Cryptococcus neoformans CNAG_06222 (Large subunit ribosomal protein L32e) [J9W2U5]

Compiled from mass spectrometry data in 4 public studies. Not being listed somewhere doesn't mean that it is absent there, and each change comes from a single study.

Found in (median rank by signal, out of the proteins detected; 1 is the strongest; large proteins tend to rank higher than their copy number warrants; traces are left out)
* cultured cells: #360 of 2700 (3 studies, 180 to 440)

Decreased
* DMEM at 37°C and 5% CO2 vs YPD at 30°C, wild type, in Cryptococcus neoformans KN99 cells: 2-fold (n=4)

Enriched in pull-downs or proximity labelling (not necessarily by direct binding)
* Dnj4-HA pull-down vs untagged wild-type control, in anti-HA pull-downs from Cryptococcus neoformans var. grubii H99 cells grown in YPD: 6.7-fold (n=2)